SPBC56F2.08c Pumilio domain-containing protein C56F2.08c, Schizosaccharomyces pombe

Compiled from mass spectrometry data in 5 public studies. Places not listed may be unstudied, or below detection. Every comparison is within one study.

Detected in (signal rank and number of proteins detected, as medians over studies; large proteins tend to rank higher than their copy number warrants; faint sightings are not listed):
cultured cells [#1100 of 2400 (3 studies, 750 to 1600)]

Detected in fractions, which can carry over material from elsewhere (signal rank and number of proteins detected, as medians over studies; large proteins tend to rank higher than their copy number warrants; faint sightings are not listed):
cultured cells, culture medium [#490 of 2800 (1 study)]

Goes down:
thiamine (3 h, slp1 repression) vs no thiamine (3 h) [fission yeast p41-nmt1:slp1 cells grown in EMM]: 1.7× (n=4)
thiamine (4 h, slp1 repression) vs 0 h [fission yeast p41-nmt1:slp1 cells grown in EMM]: 1.8× (n=4)
thiamine (5 h, slp1 repression) vs 0 h [fission yeast p41-nmt1:slp1 cells grown in EMM]: 1.9× (n=4)
thiamine (6 h, slp1 repression) vs 0 h [fission yeast p41-nmt1:slp1 cells grown in EMM]: 2.2× (n=4)
phosphate-free medium for 4 h vs before starvation [Schizosaccharomyces pombe whole-cell lysates]: 1.9×
phosphate-free medium for 8 h vs before starvation [Schizosaccharomyces pombe whole-cell lysates]: 4×
phosphate-free medium for 12 h vs before starvation [Schizosaccharomyces pombe whole-cell lysates]: 4.7×
phosphate-free medium for 24 h vs before starvation [Schizosaccharomyces pombe whole-cell lysates]: 6.5×
phosphate starvation for 12 h vs phosphate-replete medium [culture medium of Schizosaccharomyces pombe cells grown in defined synthetic medium for 12 h]: 3.7× (n=3)